**OsRPT4 26S proteasome regulatory particle triple-A ATPase subunit4, Oryza sativa**

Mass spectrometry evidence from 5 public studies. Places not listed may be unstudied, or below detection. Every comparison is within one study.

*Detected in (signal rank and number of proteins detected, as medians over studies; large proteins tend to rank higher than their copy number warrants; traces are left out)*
- shoot (Oryza sativa with Rhizoctonia solani) — no. 590 of 4300 (1 study)
- shoot — no. 590 of 4300 (1 study)
- seedling — no. 1100 of 4200 (1 study)
- leaf — no. 3400 of 8200 (2 studies, 900 to 5800)

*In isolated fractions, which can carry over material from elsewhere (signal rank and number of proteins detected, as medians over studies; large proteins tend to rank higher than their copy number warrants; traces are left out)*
- leaf, plasma membrane — no. 140 of 2000 (1 study)
- leaf sheath, plasma membrane — no. 290 of 1900 (1 study)
- etiolated seedling, plasma membrane — no. 340 of 1500 (1 study)
- shoot, extracellular vesicles — no. 960 of 3900 (1 study)
- shoot, extracellular vesicles (Oryza sativa with Rhizoctonia solani) — no. 900 of 3300 (1 study)